# TCDM_05529 – PDEase domain-containing protein in Trypanosoma cruzi

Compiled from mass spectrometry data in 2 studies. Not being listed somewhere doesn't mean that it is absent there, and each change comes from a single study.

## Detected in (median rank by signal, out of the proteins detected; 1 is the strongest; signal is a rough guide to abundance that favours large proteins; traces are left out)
- cultured cells (Trypanosoma cruzi with Rattus norvegicus): #1400 of 3100 (1 study)
- cultured cells: #1700 of 3700 (1 study)

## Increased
- Trypanosoma cruzi Sylvio X10 metacyclic trypomastigotes purified from culture vs Trypanosoma cruzi Sylvio X10 epimastigotes from axenic culture | metacyclic trypomastigotes vs epimastigotes | 2.3x (n=4)
- Trypanosoma cruzi Sylvio X10 amastigotes purified from infected H9-C2 cardiomyocyte cultures vs Trypanosoma cruzi Sylvio X10 epimastigotes from axenic culture | amastigotes vs epimastigotes | 7.7x (n=4)
- Trypanosoma cruzi Sylvio X10 cell culture-derived trypomastigotes from infected H9-C2 cardiomyocyte cultures vs Trypanosoma cruzi Sylvio X10 epimastigotes from axenic culture | cell-derived trypomastigotes vs epimastigotes | 2.1x (n=4)